Title: Small molecules identified in commercial foods by LC-MS/MS

A large and varied collection of commercial food products was extracted with ethanol and profiled by reverse-phase LC-MS/MS in positive ion mode. Compounds were named by matching fragmentation spectra to spectral libraries, so the list is limited to confidently matched molecules and pools foods of plant, animal and microbial origin.

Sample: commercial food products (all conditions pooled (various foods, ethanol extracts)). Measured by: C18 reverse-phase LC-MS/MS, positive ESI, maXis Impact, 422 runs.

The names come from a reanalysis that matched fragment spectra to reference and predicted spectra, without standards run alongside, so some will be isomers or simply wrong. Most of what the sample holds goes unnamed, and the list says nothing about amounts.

• Tryptophan [found in 344 of 422 runs]
• Phenylalanine [found in 209 of 422 runs]
• Tyrosine [found in 203 of 422 runs]
• Piperine [found in 124 of 422 runs]
• Riboflavin [found in 85 of 422 runs]
• Piperanine [found in 79 of 422 runs]
• Tetrahydroharman-3-carboxylic acid [found in 69 of 422 runs]
• Feruloyltyramine [found in 59 of 422 runs]
• Glycerophosphocholine [found in 58 of 422 runs]
• Piperylin [found in 55 of 422 runs]
• Sinapine [found in 52 of 422 runs]
• Feruloylputrescine [found in 48 of 422 runs]
• Carnosine [found in 43 of 422 runs]
• Piperolein B [found in 40 of 422 runs]
• Histidine [found in 38 of 422 runs]
• Theobromine [found in 36 of 422 runs]
• Lumichrome [found in 33 of 422 runs]
• N6-Succinyladenosine [found in 32 of 422 runs]
• Tyrosyl-proline [found in 32 of 422 runs]
• Dicoumaroylspermidine [found in 30 of 422 runs]
• Anserine [found in 29 of 422 runs]
• Pipernonaline [found in 29 of 422 runs]
• Diferuloylputrescine [found in 26 of 422 runs]
• Glu-Tyr [found in 26 of 422 runs]
• Glutamyl-S-allylcysteine [found in 26 of 422 runs]
• N-Feruloyl-3-methoxytyramine [found in 25 of 422 runs]
• Valylproline [found in 24 of 422 runs]

Piperine and related amides such as piperanine, piperylin, piperolein B and pipernonaline are characteristic of black pepper, which explains how often they were detected across seasoned foods. Carnosine and anserine are dipeptides of meat and fish muscle, and glutamyl-S-allylcysteine is a sulfur compound from garlic. Hydroxycinnamic acid amides such as feruloyltyramine and feruloylputrescine are common in plant foods, and sinapine is typical of mustard and other brassica seeds.